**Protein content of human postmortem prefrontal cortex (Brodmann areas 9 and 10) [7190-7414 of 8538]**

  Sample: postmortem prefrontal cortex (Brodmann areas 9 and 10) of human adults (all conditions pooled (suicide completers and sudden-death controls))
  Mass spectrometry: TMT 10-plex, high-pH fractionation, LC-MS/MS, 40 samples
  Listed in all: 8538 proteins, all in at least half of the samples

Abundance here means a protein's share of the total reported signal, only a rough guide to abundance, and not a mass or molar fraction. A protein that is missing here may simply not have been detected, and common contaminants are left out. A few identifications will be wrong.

7190. DHRS13, Dehydrogenase/reductase SDR family member 13 [Q6UX07] — 4.5 ppm
7191. TMEM41A, Transmembrane protein 41A [Q96HV5] — 4.5 ppm
7192. PRKRIP1, PRKR-interacting protein 1 [Q9H875] — 4.5 ppm
7193. METTL5, Methyltransferase-like protein 5 [B8ZZC8] — 4.5 ppm, found in 30 of 40
7194. ETNK1, Ethanolamine kinase 1 [Q9HBU6] — 4.5 ppm
7195. HDAC8, Histone deacetylase 8 [Q9BY41] — 4.5 ppm
7196. TPGS1, Tubulin polyglutamylase complex subunit 1 [Q6ZTW0] — 4.5 ppm
7197. ZMIZ1, Zinc finger MIZ domain-containing protein 1 [Q9ULJ6] — 4.5 ppm, found in 30 of 40
7198. TRIM41, E3 ubiquitin-protein ligase TRIM41 [Q8WV44] — 4.5 ppm
7199. LAS1L, Ribosomal biogenesis protein LAS1L [Q9Y4W2] — 4.5 ppm
7200. CHMP4A, Charged multivesicular body protein 4a [Q9BY43] — 4.5 ppm
7201. C5orf22, UPF0489 protein C5orf22 [Q49AR2] — 4.5 ppm
7202. PWWP3A, PWWP domain-containing DNA repair factor 3A [Q2TAK8] — 4.5 ppm, found in 30 of 40
7203. GPR155, Lysosomal cholesterol signaling protein [Q7Z3F1] — 4.5 ppm, found in 30 of 40
7204. CRHBP, Corticotropin-releasing factor-binding protein [P24387] — 4.5 ppm
7205. BOD1L1, Biorientation of chromosomes in cell division protein 1-like 1 [Q8NFC6] — 4.5 ppm
7206. NOP16, Nucleolar protein 16 [Q9Y3C1] — 4.5 ppm
7207. MTRF1L, Peptide chain release factor 1-like, mitochondrial [Q9UGC7] — 4.4 ppm
7208. IPO8, Importin-8 [O15397] — 4.4 ppm, found in 30 of 40
7209. MAK16, Protein MAK16 homolog [Q9BXY0] — 4.4 ppm
7210. NPY, Pro-neuropeptide Y [P01303] — 4.4 ppm, found in 30 of 40
7211. CCDC86, Coiled-coil domain-containing protein 86 [Q9H6F5] — 4.4 ppm
7212. ESAM, Endothelial cell-selective adhesion molecule [Q96AP7] — 4.4 ppm, found in 30 of 40
7213. RBBP6, E3 ubiquitin-protein ligase RBBP6 [Q7Z6E9] — 4.4 ppm, found in 30 of 40
7214. ATP4A, Potassium-transporting ATPase alpha chain 1 [P20648] — 4.4 ppm
7215. DNAJC27, DnaJ homolog subfamily C member 27 [Q9NZQ0] — 4.4 ppm
7216. MRC2, C-type mannose receptor 2 [Q9UBG0] — 4.4 ppm
7217. KBTBD4, Kelch repeat and BTB domain-containing protein 4 [Q9NVX7] — 4.4 ppm
7218. MCM4, DNA replication licensing factor MCM4 [P33991] — 4.4 ppm
7219. KIF1C, Kinesin-like protein KIF1C [O43896] — 4.4 ppm
7220. NME4, Nucleoside diphosphate kinase [F2Z2X0] — 4.4 ppm
7221. TESK1, Dual specificity testis-specific protein kinase 1 [Q15569] — 4.4 ppm
7222. WDR75, WD repeat-containing protein 75 [Q8IWA0] — 4.4 ppm
7223. CCDC88C, Protein Daple [Q9P219] — 4.4 ppm
7224. PCDHGC4, Protocadherin gamma-C4 [Q9Y5F7] — 4.4 ppm, found in 30 of 40
7225. YRDC, Threonylcarbamoyl-AMP synthase [Q86U90] — 4.4 ppm
7226. SH3BP4, SH3 domain-binding protein 4 [Q9P0V3] — 4.4 ppm
7227. GID4, Glucose-induced degradation protein 4 homolog [Q8IVV7] — 4.4 ppm
7228. CREG2, Protein CREG2 [Q8IUH2] — 4.4 ppm
7229. ITPRID2, Protein ITPRID2 [P28290] — 4.4 ppm
7230. PTGES, Prostaglandin E synthase [O14684] — 4.4 ppm
7231. RIT1, GTP-binding protein Rit1 [Q92963] — 4.4 ppm
7232. RFT1, Man(5)GlcNAc(2)-PP-dolichol translocation protein RFT1 [Q96AA3] — 4.3 ppm, found in 20 of 40
7233. SLC4A7, Sodium bicarbonate cotransporter 3 [Q9Y6M7] — 4.3 ppm
7234. SCGN, Secretagogin [O76038] — 4.3 ppm, found in 30 of 40
7235. CIBAR1, CBY1-interacting BAR domain-containing protein 1 [A1XBS5] — 4.3 ppm
7236. ACTR5, Actin-related protein 5 [Q9H9F9] — 4.3 ppm
7237. IDNK, Probable gluconokinase [Q5T6J7] — 4.3 ppm
7238. COL4A4, Collagen alpha-4(IV) chain [P53420] — 4.3 ppm
7239. ZNF428, Zinc finger protein 428 [M0QXZ5] — 4.3 ppm, found in 30 of 40
7240. TRAFD1, TRAF-type zinc finger domain-containing protein 1 [O14545] — 4.3 ppm
7241. LRCH1, Leucine-rich repeat and calponin homology domain-containing protein 1 [Q9Y2L9] — 4.3 ppm
7242. HAPLN3, Hyaluronan and proteoglycan link protein 3 [H3BTH8] — 4.3 ppm, found in 30 of 40
7243. STOML1, Stomatin-like protein 1 [Q9UBI4] — 4.3 ppm
7244. COL15A1, Collagen alpha-1(XV) chain [P39059] — 4.3 ppm
7245. FZD1, Frizzled-1 [Q9UP38] — 4.3 ppm
7246. ZNF346, Zinc finger protein 346 [Q9UL40] — 4.3 ppm, found in 30 of 40
7247. NACA4P, Putative nascent polypeptide-associated complex subunit alpha-like protein [Q9BZK3] — 4.3 ppm
7248. ICMT, Protein-S-isoprenylcysteine O-methyltransferase [O60725] — 4.3 ppm, found in 30 of 40
7249. HERC3, Probable E3 ubiquitin-protein ligase HERC3 [Q15034] — 4.3 ppm
7250. ARG1, Arginase-1 [P05089] — 4.3 ppm
7251. ORC4, Origin recognition complex subunit 4 [O43929] — 4.3 ppm
7252. FAM162B, Protein FAM162B [Q5T6X4] — 4.3 ppm
7253. SIPA1, Signal-induced proliferation-associated protein 1 [Q96FS4] — 4.3 ppm
7254. UBA52, Ubiquitin-ribosomal protein eL40 fusion protein [P62987] — 4.3 ppm
7255. PAOX, Peroxisomal N(1)-acetyl-spermine/spermidine oxidase [Q6QHF9] — 4.3 ppm, found in 30 of 40
7256. PTGS1, Prostaglandin G/H synthase 1 [P23219] — 4.2 ppm, found in 30 of 40
7257. FASTKD1, FAST kinase domain-containing protein 1, mitochondrial [Q53R41] — 4.2 ppm
7258. MET, Hepatocyte growth factor receptor [P08581] — 4.2 ppm
7259. RXRB, Retinoic acid receptor RXR-beta [P28702] — 4.2 ppm, found in 30 of 40
7260. TMEM108, Transmembrane protein 108 [Q6UXF1] — 4.2 ppm
7261. PEX2, Peroxisome biogenesis factor 2 [P28328] — 4.2 ppm
7262. GIMAP8, GTPase IMAP family member 8 [Q8ND71] — 4.2 ppm
7263. FAM50A, Protein FAM50A [Q14320] — 4.2 ppm, found in 20 of 40
7264. IL16, Pro-interleukin-16 [Q14005] — 4.2 ppm
7265. MIEF2, Mitochondrial dynamics protein MID49 [Q96C03] — 4.2 ppm, found in 30 of 40
7266. MORN4, MORN repeat-containing protein 4 [Q8NDC4] — 4.2 ppm
7267. NELFA, Negative elongation factor A [H0Y3X6] — 4.2 ppm, found in 30 of 40
7268. ABTB2, Ankyrin repeat and BTB/POZ domain-containing protein 2 [Q8N961] — 4.2 ppm
7269. TTC28, Tetratricopeptide repeat protein 28 [Q96AY4] — 4.2 ppm, found in 30 of 40
7270. RNF13, E3 ubiquitin-protein ligase RNF13 [O43567] — 4.2 ppm, found in 30 of 40
7271. CTDSP1, Carboxy-terminal domain RNA polymerase II polypeptide A small phosphatase 1 [H7C1Z7] — 4.2 ppm, found in 30 of 40
7272. DIPK2A, Divergent protein kinase domain 2A [Q8NDZ4] — 4.2 ppm, found in 30 of 40
7273. VPS37D, Vacuolar protein sorting-associated protein 37D [Q86XT2] — 4.2 ppm, found in 30 of 40
7274. SEC14L3, SEC14-like protein 3 [Q9UDX4] — 4.2 ppm, found in 20 of 40
7275. SEC14L5, SEC14-like protein 5 [O43304] — 4.2 ppm
7276. TTC39A, Tetratricopeptide repeat protein 39A [Q5SRH9] — 4.2 ppm
7277. METTL15, 12S rRNA N(4)-cytidine methyltransferase METTL15 [A6NJ78] — 4.2 ppm
7278. LIMD2, LIM domain-containing protein 2 [Q9BT23] — 4.2 ppm, found in 30 of 40
7279. POLR3E, DNA-directed RNA polymerase III subunit RPC5 [Q9NVU0] — 4.2 ppm, found in 30 of 40
7280. ZRANB1, Ubiquitin thioesterase ZRANB1 [Q9UGI0] — 4.1 ppm
7281. XRCC4, DNA repair protein XRCC4 [Q13426] — 4.1 ppm, found in 30 of 40
7282. MAPDA, N6-Methyl-AMP deaminase [Q6DHV7] — 4.1 ppm
7283. IGHV4-34, Immunoglobulin heavy variable 4-34 [P06331] — 4.1 ppm
7284. SEMA3B, Semaphorin-3B [Q13214] — 4.1 ppm, found in 30 of 40
7285. ASAP3, Arf-GAP with SH3 domain, ANK repeat and PH domain-containing protein 3 [Q8TDY4] — 4.1 ppm, found in 30 of 40
7286. RELL1, RELT-like protein 1 [Q8IUW5] — 4.1 ppm, found in 30 of 40
7287. NIFK, MKI67 FHA domain-interacting nucleolar phosphoprotein [Q9BYG3] — 4.1 ppm
7288. HSP90AA4P, Putative heat shock protein HSP 90-alpha A4 [Q58FG1] — 4.1 ppm, found in 30 of 40
7289. KAT7, Histone acetyltransferase KAT7 [O95251] — 4.1 ppm, found in 30 of 40
7290. ATXN1L, Ataxin-1-like [P0C7T5] — 4.1 ppm
7291. SETD2, Histone-lysine N-methyltransferase SETD2 [Q9BYW2] — 4.1 ppm
7292. TXNIP, Thioredoxin-interacting protein [Q9H3M7] — 4.1 ppm
7293. EIF2D, Eukaryotic translation initiation factor 2D [P41214] — 4.1 ppm
7294. FSTL4, Follistatin-related protein 4 [Q6MZW2] — 4.1 ppm
7295. CORT, Cortistatin [O00230] — 4.1 ppm
7296. TRIM68, E3 ubiquitin-protein ligase TRIM68 [Q6AZZ1] — 4.1 ppm, found in 30 of 40
7297. TAC1, Protachykinin-1 [P20366] — 4.1 ppm, found in 30 of 40
7298. FAM217B, Protein FAM217B [Q9NTX9] — 4.1 ppm
7299. MOSPD3, Motile sperm domain-containing protein 3 [O75425] — 4.1 ppm
7300. ST3GAL5, Lactosylceramide alpha-2,3-sialyltransferase [Q9UNP4] — 4.1 ppm
7301. ERO1B, ERO1-like protein beta [Q86YB8] — 4.1 ppm
7302. AAAS, Aladin [Q9NRG9] — 4.1 ppm
7303. PORCN, Protein-serine O-palmitoleoyltransferase porcupine [Q9H237] — 4.1 ppm
7304. MINDY4, Probable ubiquitin carboxyl-terminal hydrolase MINDY-4 [Q4G0A6] — 4.1 ppm
7305. PRRG3, Transmembrane gamma-carboxyglutamic acid protein 3 [Q9BZD7] — 4 ppm
7306. RNF157, E3 ubiquitin ligase RNF157 [Q96PX1] — 4 ppm
7307. KCNIP1, A-type potassium channel modulatory protein KCNIP1 [Q9NZI2] — 4 ppm
7308. GTF3C2, General transcription factor 3C polypeptide 2 [Q8WUA4] — 4 ppm
7309. PAXBP1, PAX3- and PAX7-binding protein 1 [Q9Y5B6] — 4 ppm
7310. GPALPP1, GPALPP motifs-containing protein 1 [Q8IXQ4] — 4 ppm
7311. DRP2, Dystrophin-related protein 2 [Q13474] — 4 ppm
7312. NEU1, Sialidase-1 [Q99519] — 4 ppm
7313. FKBPL, FK506-binding protein-like [Q9UIM3] — 4 ppm
7314. NAA20, N-alpha-acetyltransferase 20 [P61599] — 4 ppm
7315. RFX5, DNA-binding protein RFX5 [P48382] — 4 ppm, found in 30 of 40
7316. PLXDC1, Plexin domain-containing protein 1 [Q8IUK5] — 4 ppm
7317. ZBTB4, Zinc finger and BTB domain-containing protein 4 [Q9P1Z0] — 4 ppm
7318. C18orf32, UPF0729 protein C18orf32 [Q8TCD1] — 4 ppm
7319. RB1, Retinoblastoma-associated protein [P06400] — 4 ppm
7320. POM121, Nuclear envelope pore membrane protein POM 121 [Q96HA1] — 4 ppm, found in 30 of 40
7321. KCNK4, Potassium channel subfamily K member 4 [Q9NYG8] — 4 ppm
7322. FAM32A, Protein FAM32A [Q9Y421] — 4 ppm
7323. DGCR8, Microprocessor complex subunit DGCR8 [Q8WYQ5] — 4 ppm
7324. PAN2, PAN2-PAN3 deadenylation complex catalytic subunit PAN2 [Q504Q3] — 4 ppm
7325. GRIN3A, Glutamate receptor ionotropic, NMDA 3A [Q8TCU5] — 4 ppm
7326. ZNF143, Zinc finger protein 143 [P52747] — 4 ppm
7327. RRP7A, Ribosomal RNA-processing protein 7 homolog A [Q9Y3A4] — 4 ppm, found in 30 of 40
7328. PHF2, Lysine-specific demethylase PHF2 [O75151] — 4 ppm
7329. NCOR2, Nuclear receptor corepressor 2 [Q9Y618] — 3.9 ppm
7330. NFYC, Nuclear transcription factor Y subunit gamma [Q13952] — 3.9 ppm
7331. TLE3, Transducin-like enhancer protein 3 [H0YL70] — 3.9 ppm, found in 30 of 40
7332. TRPC4AP, Short transient receptor potential channel 4-associated protein [Q8TEL6] — 3.9 ppm
7333. ITGB5, Integrin beta-5 [P18084] — 3.9 ppm
7334. PLEKHF2, Pleckstrin homology domain-containing family F member 2 [Q9H8W4] — 3.9 ppm
7335. DENND6A, Protein DENND6A [Q8IWF6] — 3.9 ppm, found in 20 of 40
7336. NRIP3, Nuclear receptor-interacting protein 3 [Q9NQ35] — 3.9 ppm
7337. IQGAP2, Ras GTPase-activating-like protein IQGAP2 [Q13576] — 3.9 ppm
7338. PIGQ, Phosphatidylinositol N-acetylglucosaminyltransferase subunit Q [Q9BRB3] — 3.9 ppm
7339. DPH6, Diphthine--ammonia ligase [Q7L8W6] — 3.9 ppm, found in 30 of 40
7340. ZGPAT, Zinc finger CCCH-type with G patch domain-containing protein [Q8N5A5] — 3.9 ppm
7341. NCOA2, Nuclear receptor coactivator 2 [Q15596] — 3.9 ppm
7342. GTF2H2, General transcription factor IIH subunit 2 [Q13888] — 3.9 ppm, found in 30 of 40
7343. RTN2, Reticulon-2 [O75298] — 3.9 ppm
7344. CMTM6, CKLF-like MARVEL transmembrane domain-containing protein 6 [Q9NX76] — 3.9 ppm
7345. IMP3, U3 small nucleolar ribonucleoprotein protein IMP3 [Q9NV31] — 3.9 ppm
7346. RBKS, Ribokinase [Q9H477] — 3.9 ppm
7347. RGMB, RGM domain family member B [J3KNF6] — 3.9 ppm
7348. ARAF, ARAF protein [Q96II5] — 3.9 ppm
7349. B3GAT1, Galactosylgalactosylxylosylprotein 3-beta-glucuronosyltransferase 1 [Q9P2W7] — 3.9 ppm, found in 30 of 40
7350. MBNL2, Muscleblind-like protein 2 [Q5VZF2] — 3.9 ppm, found in 30 of 40
7351. ENPEP, Glutamyl aminopeptidase [Q07075] — 3.9 ppm, found in 30 of 40
7352. SLIT3, Slit homolog 3 protein [O75094] — 3.9 ppm
7353. INTS2, Integrator complex subunit 2 [Q9H0H0] — 3.9 ppm, found in 30 of 40
7354. SDHAF3, Succinate dehydrogenase assembly factor 3, mitochondrial [Q9NRP4] — 3.8 ppm
7355. FABP4, Fatty acid-binding protein, adipocyte [P15090] — 3.8 ppm
7356. CNOT7, CCR4-NOT transcription complex subunit 7 [Q9UIV1] — 3.8 ppm
7357. IMP4, U3 small nucleolar ribonucleoprotein protein IMP4 [Q96G21] — 3.8 ppm, found in 30 of 40
7358. TDRP, Testis development-related protein [Q86YL5] — 3.8 ppm, found in 30 of 40
7359. PCDHB2, Protocadherin beta-2 [Q9Y5E7] — 3.8 ppm
7360. AFG2B, ATPase family gene 2 protein homolog B [Q9BVQ7] — 3.8 ppm
7361. SAP130, Histone deacetylase complex subunit SAP130 [Q9H0E3] — 3.8 ppm, found in 30 of 40
7362. SSBP4, Single-stranded DNA-binding protein 4 [Q9BWG4] — 3.8 ppm
7363. SRSF12, Serine/arginine-rich splicing factor 12 [Q8WXF0] — 3.8 ppm
7364. C12orf66, UPF0536 protein C12orf66 [J3KNH0] — 3.8 ppm
7365. TRAK2, Trafficking kinesin-binding protein 2 [O60296] — 3.8 ppm
7366. NOTCH2, Neurogenic locus notch homolog protein 2 [Q04721] — 3.8 ppm
7367. APOL1, Apolipoprotein L1 [O14791] — 3.8 ppm, found in 30 of 40
7368. CYB5R4, Cytochrome b5 reductase 4 [Q7L1T6] — 3.8 ppm
7369. NPRL3, GATOR1 complex protein NPRL3 [Q12980] — 3.8 ppm
7370. PF4, Platelet factor 4 [P02776] — 3.8 ppm
7371. TMC6, Transmembrane channel-like protein 6 [Q7Z403] — 3.8 ppm
7372. EDEM3, ER degradation-enhancing alpha-mannosidase-like protein 3 [Q9BZQ6] — 3.8 ppm
7373. SNX10, Sorting nexin-10 [A0A087WUJ3] — 3.8 ppm
7374. POMGNT1, Protein O-linked-mannose beta-1,2-N-acetylglucosaminyltransferase 1 [Q8WZA1] — 3.8 ppm
7375. SLAIN1, SLAIN motif-containing protein 1 [Q8ND83] — 3.8 ppm
7376. EIF4EBP2, Eukaryotic translation initiation factor 4E-binding protein 2 [Q13542] — 3.8 ppm
7377. IREB2, Iron-responsive element-binding protein 2 [P48200] — 3.8 ppm
7378. DUSP14, Dual specificity protein phosphatase 14 [O95147] — 3.8 ppm
7379. PPHLN1, Periphilin-1 [F8W0Q9] — 3.8 ppm
7380. ZDHHC24, Probable palmitoyltransferase ZDHHC24 [Q6UX98] — 3.8 ppm, found in 20 of 40
7381. PPP1R10, Serine/threonine-protein phosphatase 1 regulatory subunit 10 [Q96QC0] — 3.8 ppm
7382. SAYSD1, SAYSvFN domain-containing protein 1 [Q9NPB0] — 3.8 ppm
7383. DOHH, Deoxyhypusine hydroxylase [Q9BU89] — 3.8 ppm
7384. POLI, DNA polymerase iota [Q9UNA4] — 3.8 ppm
7385. CD274, Programmed cell death 1 ligand 1 [Q9NZQ7] — 3.8 ppm
7386. CCN2, CCN family member 2 [P29279] — 3.8 ppm, found in 30 of 40
7387. POTEKP, Putative beta-actin-like protein 3 [Q9BYX7] — 3.8 ppm
7388. WRAP73, WD repeat-containing protein WRAP73 [Q9P2S5] — 3.8 ppm, found in 30 of 40
7389. KIAA0319, Dyslexia-associated protein KIAA0319 [Q5VV43] — 3.7 ppm
7390. BTRC, F-box/WD repeat-containing protein 1A [Q9Y297] — 3.7 ppm
7391. CNPY4, Protein canopy homolog 4 [Q8N129] — 3.7 ppm
7392. TXNDC15, Thioredoxin domain-containing protein 15 [Q96J42] — 3.7 ppm
7393. KCNC3, Voltage-gated potassium channel KCNC3 [Q14003] — 3.7 ppm
7394. RRP8, Ribosomal RNA-processing protein 8 [O43159] — 3.7 ppm, found in 30 of 40
7395. PPP1R14B, Protein phosphatase 1 regulatory subunit 14B [Q96C90] — 3.7 ppm
7396. MRPL35, Large ribosomal subunit protein bL35m [Q9NZE8] — 3.7 ppm
7397. KLHL20, Kelch-like protein 20 [Q9Y2M5] — 3.7 ppm
7398. RBM19, Probable RNA-binding protein 19 [Q9Y4C8] — 3.7 ppm
7399. MED6, Mediator of RNA polymerase II transcription subunit 6 [A0A087WYL7] — 3.7 ppm, found in 30 of 40
7400. RABIF, Guanine nucleotide exchange factor MSS4 [P47224] — 3.7 ppm, found in 30 of 40
7401. SELT, Selenoprotein T [A0A087WVA1] — 3.7 ppm, found in 30 of 40
7402. PAK1IP1, p21-activated protein kinase-interacting protein 1 [Q9NWT1] — 3.7 ppm, found in 30 of 40
7403. PHRF1, PHD and RING finger domain-containing protein 1 [Q9P1Y6] — 3.7 ppm, found in 30 of 40
7404. SLC35E3, Solute carrier family 35 member E3 [Q7Z769] — 3.7 ppm
7405. TMTC1, Transmembrane and TPR repeat-containing protein 1 [F8VTQ9] — 3.7 ppm, found in 30 of 40
7406. SLC4A5, Electrogenic sodium bicarbonate cotransporter 4 [Q9BY07] — 3.7 ppm, found in 20 of 40
7407. CSTPP1, Centriolar satellite-associated tubulin polyglutamylase complex regulator 1 [Q9H6J7] — 3.7 ppm
7408. CALCOCO2, Calcium-binding and coiled-coil domain-containing protein 2 [Q13137] — 3.7 ppm, found in 30 of 40
7409. BET1L, BET1-like protein [Q9NYM9] — 3.7 ppm, found in 30 of 40
7410. NTHL1, Endonuclease III-like protein 1 [P78549] — 3.7 ppm
7411. ARSF, Arylsulfatase F [P54793] — 3.7 ppm
7412. MSI1, RNA-binding protein Musashi homolog 1 [O43347] — 3.6 ppm
7413. STK16, Serine/threonine-protein kinase 16 [B8ZZN3] — 3.6 ppm, found in 30 of 40
7414. TMEM39B, Transmembrane protein 39B [Q9GZU3] — 3.6 ppm, found in 30 of 40